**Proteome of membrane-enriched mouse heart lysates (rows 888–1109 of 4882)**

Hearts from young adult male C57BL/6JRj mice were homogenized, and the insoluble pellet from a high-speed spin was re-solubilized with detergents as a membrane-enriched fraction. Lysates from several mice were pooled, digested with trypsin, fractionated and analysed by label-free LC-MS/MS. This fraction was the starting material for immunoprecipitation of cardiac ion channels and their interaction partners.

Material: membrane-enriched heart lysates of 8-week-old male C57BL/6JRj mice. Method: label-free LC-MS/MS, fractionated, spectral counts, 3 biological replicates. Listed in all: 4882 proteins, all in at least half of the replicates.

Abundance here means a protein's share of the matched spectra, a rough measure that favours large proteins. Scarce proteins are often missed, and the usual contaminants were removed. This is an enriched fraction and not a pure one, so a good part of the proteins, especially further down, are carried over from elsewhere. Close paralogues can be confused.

Gene	Name	Abundance (%)	Annotated in
Rpl13	Large ribosomal subunit protein eL13	0.019	cytoplasm
Cpt1a	Carnitine O-palmitoyltransferase 1, liver isoform	0.019	mitochondrion
Irgm1	Immunity-related GTPase family M protein 1	0.019	Golgi and cell membrane
Vldlr	Very low-density lipoprotein receptor	0.019	membrane and clathrin-coated pit
Vat1	Synaptic vesicle membrane protein VAT-1 homolog	0.019	cytoplasm and mitochondrion
Rps2	Small ribosomal subunit protein uS5	0.019	cytoplasm and nucleus
Naxd	ATP-dependent (S)-NAD(P)H-hydrate dehydratase	0.019	mitochondrion
Psmd1	26S proteasome non-ATPase regulatory subunit 1	0.019	
Endog	Endonuclease G, mitochondrial	0.019	mitochondrion
Kgd4	Alpha-ketoglutarate dehydrogenase component 4	0.019	mitochondrion
Shmt2	Serine hydroxymethyltransferase, mitochondrial	0.019	mitochondrion and cytoplasm
Tsfm	Elongation factor Ts, mitochondrial	0.019	mitochondrion
Capns1	Calpain small subunit 1	0.019	cytoplasm and cell membrane
Qdpr	Dihydropteridine reductase	0.019	
Ap2a1	AP-2 complex subunit alpha-1	0.019	cell membrane and membrane
Pacsin2	Protein kinase C and casein kinase substrate in neurons protein 2	0.019	cytoplasm and cytoskeleton
Pdia4	Protein disulfide-isomerase A4	0.019	endoplasmic reticulum and melanosome
Gnaq	Guanine nucleotide-binding protein G(q) subunit alpha	0.019	cell membrane and Golgi
Dbi	Acyl-CoA-binding protein	0.019	endoplasmic reticulum and Golgi
Armc1	Armadillo repeat-containing protein 1	0.019	cytoplasm and mitochondrion
Psmc1	26S proteasome regulatory subunit 4	0.019	cytoplasm and nucleus
Stxbp1	Syntaxin-binding protein 1	0.019	cytoplasm and cytosol
Gls	Glutaminase kidney isoform, mitochondrial	0.019	mitochondrion and cytoplasm
Eif3c	Eukaryotic translation initiation factor 3 subunit C	0.019	cytoplasm
Pnpt1	Polyribonucleotide nucleotidyltransferase 1, mitochondrial	0.019	cytoplasm and mitochondrion
Ttr	Transthyretin	0.019	secreted
Pnpla8	Calcium-independent phospholipase A2-gamma	0.019	endoplasmic reticulum and mitochondrion
Chchd6	MICOS complex subunit Mic25	0.018	mitochondrion
Nfs1	Cysteine desulfurase	0.018	mitochondrion
Spag9	C-Jun-amino-terminal kinase-interacting protein 4	0.018	cytoplasm and perinuclear region
Lum	Lumican	0.018	secreted and extracellular space
Uqcr10	Cytochrome b-c1 complex subunit 9	0.018	mitochondrion
Ndufb1	NADH dehydrogenase [ubiquinone] 1 beta subcomplex subunit 1	0.018	mitochondrion
Cse1l	Exportin-2	0.018	cytoplasm and nucleus
Fundc2	FUN14 domain-containing protein 2	0.018	mitochondrion and nucleus
Mavs	Mitochondrial antiviral-signaling protein	0.018	mitochondrion and peroxisome
Erlin2	Erlin-2	0.018	endoplasmic reticulum
Dync1li1	Cytoplasmic dynein 1 light intermediate chain 1	0.018	cytoplasm and chromosome
Golga5	Golgin subfamily A member 5	0.018	Golgi
Hnrnph1	Heterogeneous nuclear ribonucleoprotein H	0.018	nucleus and nucleoplasm
Itsn1	Intersectin-1	0.018	endomembrane system and synapse
Pdk4	[Pyruvate dehydrogenase (acetyl-transferring)] kinase isozyme 4, mitochondrial	0.018	mitochondrion
Rmdn1	Regulator of microtubule dynamics protein 1	0.018	cytoplasm and cytoskeleton
Capn1	Calpain-1 catalytic subunit	0.018	cytoplasm and cell membrane
Rtcb	RNA-splicing ligase RtcB homolog	0.018	nucleus and cytoplasm
Vps13a	Intermembrane lipid transfer protein VPS13A	0.018	mitochondrion and endoplasmic reticulum
Hnrnpul2	Heterogeneous nuclear ribonucleoprotein U-like protein 2	0.018	nucleus
Abhd11	sn-1-specific diacylglycerol lipase ABHD11	0.018	mitochondrion
Arpc2	Actin-related protein 2/3 complex subunit 2	0.018	cytoplasm and cytoskeleton
Wars1	Tryptophan--tRNA ligase, cytoplasmic	0.018	cytoplasm
Gmpr	GMP reductase 1	0.018	
Dcakd	Dephospho-CoA kinase domain-containing protein	0.018	
H1-1	Histone H1.1	0.018	nucleus and chromosome
Akr7a2	Aflatoxin B1 aldehyde reductase member 2	0.018	mitochondrion and Golgi
Atp5f1e	ATP synthase F(1) complex subunit epsilon, mitochondrial	0.018	mitochondrion
Cops2	COP9 signalosome complex subunit 2	0.018	cytoplasm and nucleus
Hnrnpd	Heterogeneous nuclear ribonucleoprotein D0	0.018	nucleus and cytoplasm
Golga3	Golgin subfamily A member 3	0.018	cytoplasm and Golgi
Ddt	D-dopachrome decarboxylase	0.018	cytoplasm
Golga2	Golgin subfamily A member 2	0.018	Golgi and endoplasmic reticulum
Appl1	DCC-interacting protein 13-alpha	0.018	early endosome membrane and nucleus
Afg3l1	Mitochondrial inner membrane m-AAA protease component AFG3L1	0.018	mitochondrion
Iigp1	Interferon-inducible GTPase 1	0.018	cytoplasm and nucleus
Capzb	F-actin-capping protein subunit beta	0.018	cytoplasm and cytoskeleton
Tns2	Tensin-2	0.018	cell junction and focal adhesion
Tpp2	Tripeptidyl-peptidase 2	0.018	cytoplasm and nucleus
Fmo1	Flavin-containing monooxygenase 1	0.018	endoplasmic reticulum
Mtx1	Metaxin-1	0.018	mitochondrion
Mrrf	Ribosome-recycling factor, mitochondrial	0.018	mitochondrion
Eps15l1	Epidermal growth factor receptor substrate 15-like 1	0.018	cell membrane and nucleus
Vars1	Valine--tRNA ligase	0.018	
Rab6a	Ras-related protein Rab-6A	0.018	Golgi and cytoplasmic vesicle
Gfm2	Ribosome-releasing factor 2, mitochondrial	0.018	mitochondrion
Tbc1d4	TBC1 domain family member 4	0.018	cytoplasm
H1-5	Histone H1.5	0.017	nucleus and chromosome
Rpl30	Large ribosomal subunit protein eL30	0.017	cytoplasm
Grsf1	G-rich sequence factor 1	0.017	mitochondrion
Ecsit	Evolutionarily conserved signaling intermediate in Toll pathway, mitochondrial	0.017	cytoplasm and nucleus
Slc2a4	Solute carrier family 2, facilitated glucose transporter member 4	0.017	cell membrane and endomembrane system
Esyt2	Extended synaptotagmin-2	0.017	cell membrane and endoplasmic reticulum
Pfkp	ATP-dependent 6-phosphofructokinase, platelet type	0.017	cytoplasm
Tmem43	Transmembrane protein 43	0.017	endoplasmic reticulum and nucleus
Apobec2	C->U-editing enzyme APOBEC-2	0.017	
Rab11fip5	Rab11 family-interacting protein 5	0.017	cytoplasm and recycling endosome membrane
Plpbp	Pyridoxal phosphate homeostasis protein	0.017	
Tpd52l2	Tumor protein D54	0.017	
Hip1	Huntingtin-interacting protein 1	0.017	cytoplasm and nucleus
Erap1	Endoplasmic reticulum aminopeptidase 1	0.017	endoplasmic reticulum
Tomm22	Mitochondrial import receptor subunit TOM22 homolog	0.017	mitochondrion
Hp1bp3	Heterochromatin protein 1-binding protein 3	0.017	nucleus and chromosome
Ppp1r7	Protein phosphatase 1 regulatory subunit 7	0.017	nucleus
Lims1	LIM and senescent cell antigen-like-containing domain protein 1	0.017	cell junction and focal adhesion
Rps5	Small ribosomal subunit protein uS7	0.017	cytoplasm and nucleus
Ahcy	Adenosylhomocysteinase	0.017	cytoplasm and melanosome
Clu	Clusterin	0.017	secreted and nucleus
Rpl9	Large ribosomal subunit protein uL6	0.017	cytoplasm
Myot	Myotilin	0.017	cell membrane and sarcolemma
Ftl1	Ferritin light chain 1	0.017	cytoplasm and cytoplasmic vesicle
Lpp	Lipoma-preferred partner homolog	0.017	nucleus and cytoplasm
F2	Prothrombin	0.017	
Eif3b	Eukaryotic translation initiation factor 3 subunit B	0.017	cytoplasm and stress granule
Adhfe1	Hydroxyacid-oxoacid transhydrogenase, mitochondrial	0.017	mitochondrion
Ncln	BOS complex subunit NCLN	0.017	endoplasmic reticulum
Tom1l2	TOM1-like protein 2	0.017	
Atl2	Atlastin-2	0.017	endoplasmic reticulum
Acot9	Acyl-coenzyme A thioesterase 9, mitochondrial	0.017	mitochondrion
Klhl41	Kelch-like protein 41	0.017	cytoplasm and cytoskeleton
Serpina1d	Alpha-1-antitrypsin 1-4	0.017	secreted
Coq3	Ubiquinone biosynthesis O-methyltransferase, mitochondrial	0.017	mitochondrion
Shank3	SH3 and multiple ankyrin repeat domains protein 3	0.017	cytoplasm and synapse
Pnp	Purine nucleoside phosphorylase	0.017	cytoplasm
S100a10	Protein S100-A10	0.017	
Pcyt1a	Choline-phosphate cytidylyltransferase A	0.017	cytoplasm and cytosol
Sar1b	Small COPII coat GTPase SAR1B	0.017	endoplasmic reticulum and Golgi
Stx12	Syntaxin-12	0.017	endosome membrane and Golgi
Pbxip1	Pre-B-cell leukemia transcription factor-interacting protein 1	0.017	cytoplasm and cytoskeleton
Atp6v1a	V-type proton ATPase catalytic subunit A	0.017	cytoplasm and cytosol
Anxa4	Annexin A4	0.017	zymogen granule membrane
Psmc4	26S proteasome regulatory subunit 6B	0.017	cytoplasm and nucleus
Rmdn3	Regulator of microtubule dynamics protein 3	0.017	mitochondrion and cytoplasm
Ptgis	Prostacyclin synthase	0.017	endoplasmic reticulum
Ddost	Dolichyl-diphosphooligosaccharide--protein glycosyltransferase 48 kDa subunit	0.017	endoplasmic reticulum
Gars1	Glycine--tRNA ligase	0.017	cytoplasm and mitochondrion
Mylk	Myosin light chain kinase, smooth muscle	0.017	cytoplasm and cell projection
Rps17	Small ribosomal subunit protein eS17	0.017	cytoplasm and nucleus
Fxr1	RNA-binding protein FXR1	0.017	cytoplasm and cytoplasmic ribonucleoprotein granule
Ptgr3	Prostaglandin reductase-3	0.017	peroxisome
Nap1l4	Nucleosome assembly protein 1-like 4	0.017	nucleus and cytoplasm
Guf1	Translation factor Guf1, mitochondrial	0.017	mitochondrion
Eml1	Echinoderm microtubule-associated protein-like 1	0.017	cytoplasm and perinuclear region
Sf3b3	Splicing factor 3B subunit 3	0.017	nucleus
Acly	ATP-citrate synthase	0.017	cytoplasm and cytosol
Aldh1l2	Mitochondrial 10-formyltetrahydrofolate dehydrogenase	0.016	mitochondrion
Bgn	Biglycan	0.016	secreted and extracellular space
Mrpl1	Large ribosomal subunit protein uL1m	0.016	mitochondrion
Higd1a	HIG1 domain family member 1A, mitochondrial	0.016	mitochondrion
Ndufaf4	NADH dehydrogenase [ubiquinone] 1 alpha subcomplex assembly factor 4	0.016	mitochondrion and membrane
Eif4a3	Eukaryotic initiation factor 4A-III	0.016	nucleus and cytoplasm
Tgfbi	Transforming growth factor-beta-induced protein ig-h3	0.016	secreted and extracellular space
Pgam1	Phosphoglycerate mutase 1	0.016	
Hras	GTPase HRas	0.016	cell membrane and Golgi
Usp14	Ubiquitin carboxyl-terminal hydrolase 14	0.016	cytoplasm and cell membrane
Mtor	Serine/threonine-protein kinase mTOR	0.016	lysosome and endoplasmic reticulum
Usp9x	Ubiquitin carboxyl-terminal hydrolase 9X	0.016	cytoplasm and cytosol
Sfpq	Splicing factor, proline- and glutamine-rich	0.016	nucleus and cytoplasm
Cpox	Oxygen-dependent coproporphyrinogen-III oxidase, mitochondrial	0.016	mitochondrion
Fahd2a	Oxaloacetate tautomerase Fahd2a, mitochondrial	0.016	mitochondrion
Emc2	ER membrane protein complex subunit 2	0.016	endoplasmic reticulum
Ptgfrn	Prostaglandin F2 receptor negative regulator	0.016	endoplasmic reticulum and Golgi
Txndc5	Thioredoxin domain-containing protein 5	0.016	endoplasmic reticulum
Ctsb	Cathepsin B	0.016	lysosome and melanosome
Mrpl13	Large ribosomal subunit protein uL13m	0.016	mitochondrion
Rras	Ras-related protein R-Ras	0.016	cell membrane
Smc1a	Structural maintenance of chromosomes protein 1A	0.016	nucleus and chromosome
Itgb3	Integrin beta-3	0.016	cell membrane and cell projection
Cfb	Complement factor B	0.016	secreted and cell surface
Ppib	Peptidyl-prolyl cis-trans isomerase B	0.016	endoplasmic reticulum and melanosome
Rps9	Small ribosomal subunit protein uS4	0.016	cytoplasm and nucleus
Rps11	Small ribosomal subunit protein uS17	0.016	cytoplasm and nucleus
Msra	Mitochondrial peptide methionine sulfoxide reductase	0.016	mitochondrion and cytoplasm
Timmdc1	Complex I assembly factor TIMMDC1, mitochondrial	0.016	mitochondrion
Psmc3	26S proteasome regulatory subunit 6A	0.016	cytoplasm and nucleus
Gpx1	Glutathione peroxidase 1	0.016	cytoplasm and mitochondrion
Serac1	Protein SERAC1	0.016	mitochondrion and endoplasmic reticulum
Lars2	Probable leucine--tRNA ligase, mitochondrial	0.016	mitochondrion
Kars1	Lysine--tRNA ligase	0.016	cytoplasm and cytosol
Cttn	Src substrate cortactin	0.016	cytoplasm and cytoskeleton
Rps10	Small ribosomal subunit protein eS10	0.016	cytoplasm and nucleus
Tbl2	Transducin beta-like protein 2	0.016	
Hspa1a/Hspa1b	Heat shock 70 kDa protein 1A	0.016	cytoplasm and nucleus
Snap23	Synaptosomal-associated protein 23	0.016	cell membrane and synapse
Dnajc28	DnaJ homolog subfamily C member 28	0.016	
Mapk3	Mitogen-activated protein kinase 3	0.016	cytoplasm and nucleus
Rhot1	Mitochondrial Rho GTPase 1	0.016	mitochondrion
Hnrnpl	Heterogeneous nuclear ribonucleoprotein L	0.016	nucleus and nucleoplasm
Eea1	Early endosome antigen 1	0.016	cytoplasm and early endosome membrane
Ptrh2	Peptidyl-tRNA hydrolase 2, mitochondrial	0.016	mitochondrion
Atp13a1	Endoplasmic reticulum transmembrane helix translocase	0.016	endoplasmic reticulum
Itih4	Inter alpha-trypsin inhibitor, heavy chain 4	0.016	secreted
Septin2	Septin-2	0.016	cytoplasm and cytoskeleton
Osbpl8	Oxysterol-binding protein-related protein 8	0.016	endoplasmic reticulum and nucleus
Clint1	Clathrin interactor 1	0.016	cytoplasm and perinuclear region
Plcd1	1-phosphatidylinositol 4,5-bisphosphate phosphodiesterase delta-1	0.016	
Rpl10a	Large ribosomal subunit protein uL1	0.016	cytoplasm
Actr2	Actin-related protein 2	0.016	cytoplasm and cytoskeleton
Hsph1	Heat shock protein 105 kDa	0.016	cytoplasm and nucleus
Rpl17	Large ribosomal subunit protein uL22	0.016	cytoplasm
Slc25a46	Mitochondrial outer membrane protein SLC25A46	0.016	mitochondrion
Cav3	Caveolin-3	0.016	Golgi and cell membrane
Erp44	Endoplasmic reticulum resident protein 44	0.016	endoplasmic reticulum
Agps	Alkyldihydroxyacetonephosphate synthase, peroxisomal	0.016	peroxisome
Surf1	Surfeit locus protein 1	0.016	mitochondrion
Itgav	Integrin alpha-V	0.016	cell membrane and cell junction
Plaa	Phospholipase A-2-activating protein	0.016	nucleus and cytoplasm
Atp6v0a1	V-type proton ATPase 116 kDa subunit a 1	0.016	cytoplasmic vesicle and clathrin-coated vesicle membrane
H2-D1	H-2 class I histocompatibility antigen, D-B alpha chain	0.016	membrane
Cnn1	Calponin-1	0.016	
Tmem65	Transmembrane protein 65	0.016	cell membrane and mitochondrion
Col6a6	Collagen alpha-6(VI) chain	0.016	secreted and extracellular space
Ptcd3	Small ribosomal subunit protein mS39	0.016	mitochondrion
Nedd4	E3 ubiquitin-protein ligase NEDD4	0.016	cytoplasm and nucleus
Isoc2a	Isochorismatase domain-containing protein 2A	0.016	cytoplasm and nucleus
Rdh13	Retinol dehydrogenase 13	0.016	mitochondrion
Psmd12	26S proteasome non-ATPase regulatory subunit 12	0.016	
Tpm2	Tropomyosin beta chain	0.015	cytoplasm and cytoskeleton
Prkaca	cAMP-dependent protein kinase catalytic subunit alpha	0.015	cytoplasm and cell membrane
Copg1	Coatomer subunit gamma-1	0.015	cytoplasm and cytosol
Abcc1	Multidrug resistance-associated protein 1	0.015	cell membrane and basolateral cell membrane
Mrpl46	Large ribosomal subunit protein mL46	0.015	mitochondrion
Gbe1	1,4-alpha-glucan-branching enzyme	0.015	
Rpl15	Large ribosomal subunit protein eL15	0.015	cytoplasm
Amacr	Alpha-methylacyl-CoA racemase	0.015	peroxisome and mitochondrion
Myl6	Myosin light polypeptide 6	0.015	
Oxsr1	Serine/threonine-protein kinase OSR1	0.015	cytoplasm
Eif2s1	Eukaryotic translation initiation factor 2 subunit 1	0.015	cytoplasm and stress granule
Rock2	Rho-associated protein kinase 2	0.015	cytoplasm and cell membrane
Ptbp1	Polypyrimidine tract-binding protein 1	0.015	nucleus
Lrrc59	Leucine-rich repeat-containing protein 59	0.015	microsome membrane and endoplasmic reticulum
Uso1	General vesicular transport factor p115	0.015	cytoplasm and cytosol
Nop56	Nucleolar protein 56	0.015	nucleus and nucleolus
Etf1	Eukaryotic peptide chain release factor subunit 1	0.015	cytoplasm
Dhrs7b	Dehydrogenase/reductase SDR family member 7B	0.015	endoplasmic reticulum